# Caenorhabditis elegans mrpl-44, Large ribosomal subunit protein mL44

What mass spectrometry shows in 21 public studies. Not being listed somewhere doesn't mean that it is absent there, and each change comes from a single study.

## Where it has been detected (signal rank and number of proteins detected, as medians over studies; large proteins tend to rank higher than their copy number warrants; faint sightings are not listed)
* L4 larva — no. 920 of 6000 (1 study)
* gonad — no. 630 of 2500 (1 study)
* whole animal — no. 1100 of 5000 (3 studies, 1000 to 1400)
* whole body — no. 1200 of 5100 (5 studies, 800 to 2000)
* young adult — no. 1200 of 5200 (2 studies, 800 to 1700)
* larva — no. 1000 of 3300 (1 study)
* whole organism — no. 1400 of 4100 (6 studies, 900 to 1700)
* intestine — no. 1200 of 2100 (1 study)
* gravid adult — no. 1500 of 3400 (1 study)
* adult worm — no. 1400 of 2100 (1 study)
* dauer larva — no. 1900 of 3100 (1 study)

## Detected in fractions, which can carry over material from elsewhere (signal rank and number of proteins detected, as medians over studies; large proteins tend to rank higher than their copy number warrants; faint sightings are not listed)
* whole animal, insoluble fraction — no. 770 of 3900 (1 study)
* L4 larva, mitochondria — no. 980 of 5900 (1 study)
* whole animal, polysomes — no. 760 of 2900 (1 study)

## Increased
* L3 larvae (exiting dauer) vs dauer larvae — whole daf-2(e1370) mutant Caenorhabditis elegans larvae — 6.3× (n=3)

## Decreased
* adult day 10 vs adult day 1 — single whole adult Caenorhabditis elegans worms — 2.2× (n=10)
* adult day 5 vs adult day 1 — single whole adult Caenorhabditis elegans worms — 1.8× (n=11)
* day 6 vs day 0, wild type — insoluble protein aggregates from Caenorhabditis elegans — 1.6× (n=3)
* adult day 12 vs adult day 2, both control RNAi — whole adult Caenorhabditis elegans worms fed E. coli HT115 — 1.5× (n=5)

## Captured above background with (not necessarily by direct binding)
* mitoUFD pull-down vs mitoGFP control pull-down — GFP-Trap pull-downs from mitochondrial fractions of Caenorhabditis elegans day 1 adults — quantified only in mitoUFD bait (n=4)

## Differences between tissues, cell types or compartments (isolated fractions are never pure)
* gonad vs intestine, single-worm tissue — Caenorhabditis elegans — 3.4× higher (n=6)
* gonad vs intestine — Caenorhabditis elegans — 1.9× higher (n=3)